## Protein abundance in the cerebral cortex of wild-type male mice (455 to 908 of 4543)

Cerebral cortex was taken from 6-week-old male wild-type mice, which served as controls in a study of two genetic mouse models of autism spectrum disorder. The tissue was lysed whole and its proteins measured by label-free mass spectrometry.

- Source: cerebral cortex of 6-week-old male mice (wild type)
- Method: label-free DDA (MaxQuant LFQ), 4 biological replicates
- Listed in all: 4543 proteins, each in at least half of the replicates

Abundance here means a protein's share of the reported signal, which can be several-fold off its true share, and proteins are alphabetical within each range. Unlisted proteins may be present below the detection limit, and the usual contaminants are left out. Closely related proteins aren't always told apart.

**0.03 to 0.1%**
gene_name,protein_name
Acsl4,Long-chain-fatty-acid--CoA ligase 4
Actn4,Alpha-actinin-4
Add2,Beta-adducin
Aldh5a1,"Succinate-semialdehyde dehydrogenase, mitochondrial"
Aqp4,Aquaporin-4
Arf5,ADP-ribosylation factor 5
Arpc5l,Actin-related protein 2/3 complex subunit 5-like protein
Atp6ap2,Renin receptor
Baiap2,BAR/IMD domain-containing adapter protein 2
Bsg,Basigin
C1qbp,"Complement component 1 Q subcomponent-binding protein, mitochondrial"
Cadm1,Cell adhesion molecule 1
Camk2g,Calcium/calmodulin-dependent protein kinase type II subunit gamma
Cbr1,Carbonyl reductase [NADPH] 1
Cct2,T-complex protein 1 subunit beta
Cct3,T-complex protein 1 subunit gamma
Cox7c,"Cytochrome c oxidase subunit 7C, mitochondrial"
Cst3,Cystatin-C
Ctnna2,Catenin alpha-2
Ctsb,Cathepsin B
Cyfip2,Cytoplasmic FMR1-interacting protein 2
Ddah1,"N(G),N(G)-dimethylarginine dimethylaminohydrolase 1"
Dnajc6,Auxilin
Efhd2,EF-hand domain-containing protein D2
Eif5a/Eif5a2,Eukaryotic translation initiation factor 5A-1
Epb41l1,Band 4.1-like protein 1
Fasn,Fatty acid synthase
Fth1,Ferritin heavy chain
Gfap,Glial fibrillary acidic protein
Glo1,Lactoylglutathione lyase
Gmfb,Glia maturation factor beta
Gnaz,Guanine nucleotide-binding protein G(z) subunit alpha
Gng3,Guanine nucleotide-binding protein G(I)/G(S)/G(O) subunit gamma-3
Gsta4,Glutathione S-transferase A4
H1-0,Histone H1.0
Hnrnpa1,Heterogeneous nuclear ribonucleoprotein A1
Hnrnpu,Heterogeneous nuclear ribonucleoprotein U
Homer1,Homer protein homolog 1
Hsd17b10,3-hydroxyacyl-CoA dehydrogenase type-2
Hspa5,Endoplasmic reticulum chaperone BiP
Igsf10,Immunoglobulin superfamily member 10
Kcnab2,Voltage-gated potassium channel subunit beta-2
Kgd4,Alpha-ketoglutarate dehydrogenase component 4
Lancl2,LanC-like protein 2
Letm1,Mitochondrial proton/calcium exchanger protein
Mal2,Protein MAL2
Mpp3,MAGUK p55 subfamily member 3
Myl6,Myosin light polypeptide 6
Myo5a,Unconventional myosin-Va
Nap1l1,Nucleosome assembly protein 1-like 1
Napg,Gamma-soluble NSF attachment protein
Nceh1,Neutral cholesterol ester hydrolase 1
Nckap1,Nck-associated protein 1
Ndufa2,NADH dehydrogenase [ubiquinone] 1 alpha subcomplex subunit 2
Ndufa3,NADH dehydrogenase [ubiquinone] 1 alpha subcomplex subunit 3
Ndufa5,NADH dehydrogenase [ubiquinone] 1 alpha subcomplex subunit 5
Ndufb10,NADH dehydrogenase [ubiquinone] 1 beta subcomplex subunit 10
Ndufb11,"NADH dehydrogenase [ubiquinone] 1 beta subcomplex subunit 11, mitochondrial"
Ndufb3,NADH dehydrogenase [ubiquinone] 1 beta subcomplex subunit 3
Ndufb9,NADH dehydrogenase [ubiquinone] 1 beta subcomplex subunit 9
Ndufs4,"NADH dehydrogenase [ubiquinone] iron-sulfur protein 4, mitochondrial"
Ndufs5,NADH dehydrogenase [ubiquinone] iron-sulfur protein 5
Ndufs7,"NADH dehydrogenase [ubiquinone] iron-sulfur protein 7, mitochondrial"
Ndufv3,"NADH dehydrogenase [ubiquinone] flavoprotein 3, mitochondrial"
Npm1,Nucleophosmin
Opa1,"Dynamin-like GTPase OPA1, mitochondrial"
Oxr1,Oxidation resistance protein 1
Pafah1b1,Platelet-activating factor acetylhydrolase IB subunit beta
Pcmt1,Protein-L-isoaspartate(D-aspartate) O-methyltransferase
Pea15,Astrocytic phosphoprotein PEA-15
Pfkl,"ATP-dependent 6-phosphofructokinase, liver type"
Plcb1,"1-phosphatidylinositol 4,5-bisphosphate phosphodiesterase beta-1"
Ppp1r7,Protein phosphatase 1 regulatory subunit 7
Prdx3,"Thioredoxin-dependent peroxide reductase, mitochondrial"
Psma5,Proteasome subunit alpha type-5
Psmb6,Proteasome subunit beta type-6
Ptms,Parathymosin
Ptpa,Serine/threonine-protein phosphatase 2A activator
Rab10,Ras-related protein Rab-10
Rab7a,Ras-related protein Rab-7a
Rack1,Small ribosomal subunit protein RACK1
Rala,Ras-related protein Ral-A
Rap1b,Ras-related protein Rap-1b
Rgs7,Regulator of G-protein signaling 7
Rhob,Rho-related GTP-binding protein RhoB
Rpl13,Large ribosomal subunit protein eL13
Rpl23a,Large ribosomal subunit protein uL23
Rpl27,Large ribosomal subunit protein eL27
Rpl8,Large ribosomal subunit protein uL2
Rplp0,Large ribosomal subunit protein uL10
Rps20,Small ribosomal subunit protein uS10
Rps25,Small ribosomal subunit protein eS25
Rps3,Small ribosomal subunit protein uS3
Rps8,Small ribosomal subunit protein eS8
Sdhb,"Succinate dehydrogenase [ubiquinone] iron-sulfur subunit, mitochondrial"
Sdhc,"Succinate dehydrogenase cytochrome b560 subunit, mitochondrial"
Set,Protein SET
Sfpq,"Splicing factor, proline- and glutamine-rich"
Skp1,S-phase kinase-associated protein 1
Slc6a11,Sodium- and chloride-dependent GABA transporter 3
Synj1,Synaptojanin-1
Taldo1,Transaldolase
Tmed2,Transmembrane emp24 domain-containing protein 2
Tmod2,Tropomodulin-2
Tspan7,Tetraspanin-7
Ttyh1,Protein tweety homolog 1
Vapb,Vesicle-associated membrane protein-associated protein B
Vps35,Vacuolar protein sorting-associated protein 35
Wasf1,Actin-binding protein WASF1
Wdr7,WD repeat-containing protein 7

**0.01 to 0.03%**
gene,protein
Aak1,AP2-associated protein kinase 1
Abhd4,(Lyso)-N-acylphosphatidylethanolamine lipase
Acadl,"Long-chain specific acyl-CoA dehydrogenase, mitochondrial"
Acot13,Acyl-coenzyme A thioesterase 13
Acp1,Low molecular weight phosphotyrosine protein phosphatase
Acsl6,Long-chain-fatty-acid--CoA ligase 6
Actr3b,Actin-related protein 3B
Adam22,Disintegrin and metalloproteinase domain-containing protein 22
Adh5,Alcohol dehydrogenase class-3
Adk,Adenosine kinase
Agk,"Acylglycerol kinase, mitochondrial"
Ahcy,Adenosylhomocysteinase
Ahcyl2,Putative adenosylhomocysteinase 3
Ahsa1,Activator of 90 kDa heat shock protein ATPase homolog 1
Akr1a1,Aldo-keto reductase family 1 member A1
Akr1b1,Aldo-keto reductase family 1 member B1
Alcam,CD166 antigen
Aldh2,"Aldehyde dehydrogenase, mitochondrial"
Aldh6a1,"Methylmalonate-semialdehyde/malonate-semialdehyde dehydrogenase [acylating], mitochondrial"
Aldh7a1,Alpha-aminoadipic semialdehyde dehydrogenase
Anks1b,Ankyrin repeat and sterile alpha motif domain-containing protein 1B
Anp32a,Acidic leucine-rich nuclear phosphoprotein 32 family member A
Anxa5,Annexin A5
Anxa6,Annexin A6
Ap1g1,AP-1 complex subunit gamma-1
Ap3b2,AP-3 complex subunit beta-2
Ap3d1,AP-3 complex subunit delta-1
Apoa1,Apolipoprotein A-I
Apoe,Apolipoprotein E
Apoo,MICOS complex subunit Mic26
Arl6ip5,PRA1 family protein 3
Arpc5,Actin-related protein 2/3 complex subunit 5
Asrgl1,Isoaspartyl peptidase/L-asparaginase
Atl1,Atlastin-1
Atp2b4,Plasma membrane calcium-transporting ATPase 4
Bcap31,B-cell receptor-associated protein 31
Bcas1,Breast carcinoma-amplified sequence 1 homolog
Blmh,Bleomycin hydrolase
Bpnt1,"3'(2'),5'-bisphosphate nucleotidase 1"
Bsn,Protein bassoon
Cacna2d1,Voltage-dependent calcium channel subunit alpha-2/delta-1
Cadm4,Cell adhesion molecule 4
Camk2d,Calcium/calmodulin-dependent protein kinase type II subunit delta
Canx,Calnexin
Cct7,T-complex protein 1 subunit eta
Cct8,T-complex protein 1 subunit theta
Cd200,OX-2 membrane glycoprotein
Cd38,ADP-ribosyl cyclase/cyclic ADP-ribose hydrolase 1
Cdc42,Cell division control protein 42 homolog
Cdh2,Cadherin-2
Cds2,Phosphatidate cytidylyltransferase 2
Celf2,CUGBP Elav-like family member 2
Cfl2,Cofilin-2
Cldn11,Claudin-11
Clip2,CAP-Gly domain-containing linker protein 2
Cmpk1,UMP-CMP kinase
Cndp2,Cytosolic non-specific dipeptidase
Cops6,COP9 signalosome complex subunit 6
Coro1b,Coronin-1B
Coro1c,Coronin-1C
Cotl1,Coactosin-like protein
Cpne6,Copine-6
Crk,Adapter molecule crk
Csnk2a1,Casein kinase II subunit alpha
Csnk2b,Casein kinase II subunit beta
Cspg5,Chondroitin sulfate proteoglycan 5
Cstb,Cystatin-B
Ctbp1,C-terminal-binding protein 1
Ctnnb1,Catenin beta-1
Cttn,Src substrate cortactin
Cuta,Protein CutA
Cyb5a,Cytochrome b5
Cyria,CYFIP-related Rac1 interactor A
Dbnl,Drebrin-like protein
Dctn1,Dynactin subunit 1
Dctn2,Dynactin subunit 2
Ddb1,DNA damage-binding protein 1
Ddt,D-dopachrome decarboxylase
Ddx39b/Ddx39a,Spliceosome RNA helicase Ddx39b
Diras2,GTP-binding protein Di-Ras2
Dlg1,Disks large homolog 1
Dlg2,Disks large homolog 2
Dmtn,Dematin
Dmxl2,DmX-like protein 2
Dnaja1,DnaJ homolog subfamily A member 1
Dnm3,Dynamin-3
Dnpep,Aspartyl aminopeptidase
Dpp10,Inactive dipeptidyl peptidase 10
Dpp6,A-type potassium channel modulatory protein DPP6
Dusp3,Dual specificity protein phosphatase 3
Dync1li1,Cytoplasmic dynein 1 light intermediate chain 1
Dynlrb1,Dynein light chain roadblock-type 1
Dyrk1a,Dual specificity tyrosine-phosphorylation-regulated kinase 1A
Echs1,"Enoyl-CoA hydratase, mitochondrial"
Eef1d,Elongation factor 1-delta
Ehd3,EH domain-containing protein 3
Elob,Elongin-B
Epn1,Epsin-1
Esd,S-formylglutathione hydrolase
Etfa,"Electron transfer flavoprotein subunit alpha, mitochondrial"
Etfb,Electron transfer flavoprotein subunit beta
Ezr,Ezrin
Fabp7,"Fatty acid-binding protein, brain"
Farsa,Phenylalanine--tRNA ligase alpha subunit
Fmnl2,Formin-like protein 2
Fus,RNA-binding protein FUS
Fxyd6,FXYD domain-containing ion transport regulator 6
Gad1,Glutamate decarboxylase 1
Gad2,Glutamate decarboxylase 2
Gdap1,Ganglioside-induced differentiation-associated protein 1
Gdap1l1,Ganglioside-induced differentiation-associated protein 1-like 1
Gja1,Gap junction alpha-1 protein
Glod4,Glyoxalase domain-containing protein 4
Gna11,Guanine nucleotide-binding protein subunit alpha-11
Gnai2,Guanine nucleotide-binding protein G(i) subunit alpha-2
Gnb5,Guanine nucleotide-binding protein subunit beta-5
Gng12,Guanine nucleotide-binding protein G(I)/G(S)/G(O) subunit gamma-12
Gng2,Guanine nucleotide-binding protein G(I)/G(S)/G(O) subunit gamma-2
Gpd1,"Glycerol-3-phosphate dehydrogenase [NAD(+)], cytoplasmic"
Gphn,Gephyrin
Gria2,Glutamate receptor 2
Gria3,Glutamate receptor 3
Grm3,Metabotropic glutamate receptor 3
Gsk3b,Glycogen synthase kinase-3 beta
H1-3,Histone H1.3
H2az2/H2az1,Histone H2A.V
H2bc26/H2bu2/H2bc21,Histone H2B type 3-B
Hacd3,Very-long-chain (3R)-3-hydroxyacyl-CoA dehydratase 3
Hdhd2,Haloacid dehalogenase-like hydrolase domain-containing protein 2
Hebp1,Heme-binding protein 1
Hnrnpa0,Heterogeneous nuclear ribonucleoprotein A0
Hnrnpab,Heterogeneous nuclear ribonucleoprotein A/B
Hnrnpc,Heterogeneous nuclear ribonucleoproteins C1/C2
Hnrnph2,Heterogeneous nuclear ribonucleoprotein H2
Hp1bp3,Heterochromatin protein 1-binding protein 3
Hprt1,Hypoxanthine-guanine phosphoribosyltransferase
Hras,GTPase HRas
Hspa4l,Heat shock 70 kDa protein 4L
Hsph1,Heat shock protein 105 kDa
Icam5,Intercellular adhesion molecule 5
Idh2,"Isocitrate dehydrogenase [NADP], mitochondrial"
Igsf8,Immunoglobulin superfamily member 8
Ilf2,Interleukin enhancer-binding factor 2
Impa1,Inositol monophosphatase 1
Ipo5,Importin-5
Khdrbs1,"KH domain-containing, RNA-binding, signal transduction-associated protein 1"
Kiaa0513,Uncharacterized protein KIAA0513
Lamp2,Lysosome-associated membrane glycoprotein 2
Lancl1,Glutathione S-transferase LANCL1
Lgi1,Leucine-rich glioma-inactivated protein 1
Lypla2,Acyl-protein thioesterase 2
Macroh2a1,Core histone macro-H2A.1
Map2k4,Dual specificity mitogen-activated protein kinase kinase 4
Map4,Microtubule-associated protein 4
Me2,"NAD-dependent malic enzyme, mitochondrial"
Mgll,Monoglyceride lipase
Micos13,MICOS complex subunit MIC13
Mindy1,Ubiquitin carboxyl-terminal hydrolase MINDY-1
Mpc2,Mitochondrial pyruvate carrier 2
Mpp2,MAGUK p55 subfamily member 2
Mtatp6,ATP synthase F(0) complex subunit a
Mtx2,Metaxin-2
Myl12b,Myosin regulatory light chain 12B
Nap1l4,Nucleosome assembly protein 1-like 4
Napa,Alpha-soluble NSF attachment protein
Nars1,"Asparagine--tRNA ligase, cytoplasmic"
Naxd,ATP-dependent (S)-NAD(P)H-hydrate dehydratase
Naxe,NAD(P)H-hydrate epimerase
Ncam2,Neural cell adhesion molecule 2
Ncan,Neurocan core protein
Ncs1,Neuronal calcium sensor 1
Ndrg1,Protein NDRG1
Ndrg3,Protein NDRG3
Ndrg4,Protein NDRG4
Ndufa12,NADH dehydrogenase [ubiquinone] 1 alpha subcomplex subunit 12
Ndufa6,NADH dehydrogenase [ubiquinone] 1 alpha subcomplex subunit 6
Ndufa7,NADH dehydrogenase [ubiquinone] 1 alpha subcomplex subunit 7
Ndufb1,NADH dehydrogenase [ubiquinone] 1 beta subcomplex subunit 1
Ndufb5,"NADH dehydrogenase [ubiquinone] 1 beta subcomplex subunit 5, mitochondrial"
Ndufb6,NADH dehydrogenase [ubiquinone] 1 beta subcomplex subunit 6
Ndufs8,"NADH dehydrogenase [ubiquinone] iron-sulfur protein 8, mitochondrial"
Necap1,Adaptin ear-binding coat-associated protein 1
Nefh,Neurofilament heavy polypeptide
Nipsnap2,Protein NipSnap homolog 2
Nono,Non-POU domain-containing octamer-binding protein
Nrcam,Neuronal cell adhesion molecule
Nt5c,"5'(3')-deoxyribonucleotidase, cytosolic type"
Nutf2,Nuclear transport factor 2
Ogt,UDP-N-acetylglucosamine--peptide N-acetylglucosaminyltransferase 110 kDa subunit
Osbpl1a,Oxysterol-binding protein-related protein 1
P4hb,Protein disulfide-isomerase
Pc,"Pyruvate carboxylase, mitochondrial"
Pcbp1,Poly(rC)-binding protein 1
Pdcd6,Programmed cell death protein 6
Pde2a,"cGMP-dependent 3',5'-cyclic phosphodiesterase"
Pdhx,"Pyruvate dehydrogenase protein X component, mitochondrial"
Pdia6,Protein disulfide-isomerase A6
Pgd,"6-phosphogluconate dehydrogenase, decarboxylating"
Pgm1,Phosphoglucomutase-1
Pgm2l1,"Glucose 1,6-bisphosphate synthase"
Pgrmc1,Membrane-associated progesterone receptor component 1
Phf24,PHD finger protein 24
Phgdh,D-3-phosphoglycerate dehydrogenase
Phyhipl,Phytanoyl-CoA hydroxylase-interacting protein-like
Pin1,Peptidyl-prolyl cis-trans isomerase NIMA-interacting 1
Pip4k2c,Phosphatidylinositol 5-phosphate 4-kinase type-2 gamma
Pip5k1c,Phosphatidylinositol 4-phosphate 5-kinase type-1 gamma
Pld3,5'-3' exonuclease PLD3
Plec,Plectin
Pllp,Plasmolipin
Plxna1,Plexin-A1
Ppa1,Inorganic pyrophosphatase
Ppm1e,Protein phosphatase 1E
Ppm1f,Protein phosphatase 1F
Ppp1cb,Serine/threonine-protein phosphatase PP1-beta catalytic subunit
Ppp1cc,Serine/threonine-protein phosphatase PP1-gamma catalytic subunit
Ppp1r12c,Protein phosphatase 1 regulatory subunit 12C
Ppp1r1b,Protein phosphatase 1 regulatory subunit 1B
Ppp1r9b,Neurabin-2
Ppp2r2a,Serine/threonine-protein phosphatase 2A 55 kDa regulatory subunit B alpha isoform
Ppp3cb,Serine/threonine-protein phosphatase 2B catalytic subunit beta isoform
Ppp5c,Serine/threonine-protein phosphatase 5
Prkaca,cAMP-dependent protein kinase catalytic subunit alpha
Prkacb,cAMP-dependent protein kinase catalytic subunit beta
Prkar1b,cAMP-dependent protein kinase type I-beta regulatory subunit
Prkar2a,cAMP-dependent protein kinase type II-alpha regulatory subunit
Prkce,Protein kinase C epsilon type
Prune1,Exopolyphosphatase PRUNE1
Psat1,Phosphoserine aminotransferase
Psd,PH and SEC7 domain-containing protein 1
Psma1,Proteasome subunit alpha type-1
Psma3,Proteasome subunit alpha type-3
Psma4,Proteasome subunit alpha type-4
Psma6,Proteasome subunit alpha type-6
Psma7,Proteasome subunit alpha type-7
Psmb1,Proteasome subunit beta type-1
Psmb2,Proteasome subunit beta type-2
Psmb4,Proteasome subunit beta type-4
Psmb5,Proteasome subunit beta type-5
Psmc6,26S proteasome regulatory subunit 10B
Psmd1,26S proteasome non-ATPase regulatory subunit 1
Psmd12,26S proteasome non-ATPase regulatory subunit 12
Psmd8,26S proteasome non-ATPase regulatory subunit 8
Pspc1,Paraspeckle component 1
Ptges3,Prostaglandin E synthase 3
Purb,Transcriptional regulator protein Pur-beta
Pygm,"Glycogen phosphorylase, muscle form"
Rab11b,Ras-related protein Rab-11B
Rab1b,Ras-related protein Rab-1B
Rab3b,Ras-related protein Rab-3B
Rab5a,Ras-related protein Rab-5A
Ranbp1,Ran-specific GTPase-activating protein
Rap1a,Ras-related protein Rap-1A
Rap1gap2,Rap1 GTPase-activating protein 2
Rbm3,RNA-binding protein 3
Rhot1,Mitochondrial Rho GTPase 1
Rogdi,Protein rogdi homolog
Rpl10a,Large ribosomal subunit protein uL1
Rpl11,Large ribosomal subunit protein uL5
Rpl12,Large ribosomal subunit protein uL11
Rpl13a,Large ribosomal subunit protein uL13
Rpl14,Large ribosomal subunit protein eL14
Rpl15,Large ribosomal subunit protein eL15
Rpl17,Large ribosomal subunit protein uL22
Rpl18,Large ribosomal subunit protein eL18
Rpl21,Large ribosomal subunit protein eL21
Rpl22,Large ribosomal subunit protein eL22
Rpl24,Large ribosomal subunit protein eL24
Rpl27a,Large ribosomal subunit protein uL15
Rpl3,Large ribosomal subunit protein uL3
Rpl35,Large ribosomal subunit protein uL29
Rpl36,Large ribosomal subunit protein eL36
Rpl38,Large ribosomal subunit protein eL38
Rpl4,Large ribosomal subunit protein uL4
Rpl5,Large ribosomal subunit protein uL18
Rpl6,Large ribosomal subunit protein eL6
Rpl7a,Large ribosomal subunit protein eL8
Rps13,Small ribosomal subunit protein uS15
Rps14,Small ribosomal subunit protein uS11
Rps15,Small ribosomal subunit protein uS19
Rps15a,Small ribosomal subunit protein uS8
Rps16,Small ribosomal subunit protein uS9
Rps17,Small ribosomal subunit protein eS17
Rps18,Small ribosomal subunit protein uS13
Rps19,Small ribosomal subunit protein eS19
Rps2,Small ribosomal subunit protein uS5
Rps24,Small ribosomal subunit protein eS24
Rps3a,Small ribosomal subunit protein eS1
Rps4x,Small ribosomal subunit protein eS4
Rps6,Small ribosomal subunit protein eS6
Rps7,Small ribosomal subunit protein eS7
Rps9,Small ribosomal subunit protein uS4
Rpsa,Small ribosomal subunit protein uS2
Rtcb,RNA-splicing ligase RtcB homolog
Rufy3,Protein RUFY3
Samm50,Sorting and assembly machinery component 50 homolog
Sars1,"Serine--tRNA ligase, cytoplasmic"
Scrn1,Secernin-1
Sec31a,Protein transport protein Sec31A
Septin2,Septin-2
Sfn,14-3-3 protein sigma
Sfxn1,Sideroflexin-1
Sfxn5,Sideroflexin-5
Sgip1,SH3-containing GRB2-like protein 3-interacting protein 1
Sh3glb2,Endophilin-B2
Slc2a1,"Solute carrier family 2, facilitated glucose transporter member 1"
Slc32a1,Vesicular inhibitory amino acid transporter
Slc4a10,Sodium-driven chloride bicarbonate exchanger
Slc6a17,Sodium-dependent neutral amino acid transporter SLC6A17
Smarcd1,SWI/SNF-related matrix-associated actin-dependent regulator of chromatin subfamily D member 1
Srcin1,SRC kinase signaling inhibitor 1
Srsf3,Serine/arginine-rich splicing factor 3
St13,Hsc70-interacting protein
Stx12,Syntaxin-12
Sub1,Activated RNA polymerase II transcriptional coactivator p15
Sugt1,Protein SGT1 homolog
Sumo2/Sumo3,Small ubiquitin-related modifier 2
Syncrip,Heterogeneous nuclear ribonucleoprotein Q
Synpo,Synaptopodin
Synpr,Synaptoporin
Tceal3,Transcription elongation factor A protein-like 3
Tcp1,T-complex protein 1 subunit alpha
Tenm3,Teneurin-3
Tf,Serotransferrin
Timm9,Mitochondrial import inner membrane translocase subunit Tim9
Tmem163,Transmembrane protein 163
Tmem65,Transmembrane protein 65
Tnpo2,Transportin-2
Tollip,Toll-interacting protein
Tom1l2,TOM1-like protein 2
Tomm70,Mitochondrial import receptor subunit TOM70
Tppp3,Tubulin polymerization-promoting protein family member 3
Tubb6,Tubulin beta-6 chain
Twf2,Twinfilin-2
Txnl1,Thioredoxin-like protein 1
Ube2l3,Ubiquitin-conjugating enzyme E2 L3
Ubqln2,Ubiquilin-2
Vamp1,Vesicle-associated membrane protein 1
Vapa,Vesicle-associated membrane protein-associated protein A
Vcl,Vinculin
Vps26b,Vacuolar protein sorting-associated protein 26B
Vps4a,Vacuolar protein sorting-associated protein 4A
Yars1,"Tyrosine--tRNA ligase, cytoplasmic"
Ykt6,Synaptobrevin homolog YKT6